Title: Clostridioides difficile trxA1 Thioredoxin

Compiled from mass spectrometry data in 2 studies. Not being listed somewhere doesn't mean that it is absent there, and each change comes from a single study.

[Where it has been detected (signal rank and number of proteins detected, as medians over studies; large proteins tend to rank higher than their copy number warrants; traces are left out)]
• cultured cells (Clostridioides difficile with Agathobacter rectalis)  rank 410 of 1700 (1 study)
• cultured cells  rank 710 of 1700 (2 studies, 600 to 820)

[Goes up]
• Clostridioides difficile 630 grown anaerobically in mGAM medium | co-culture with Agathobacter rectalis vs mono-culture | 1.6-fold (n=4)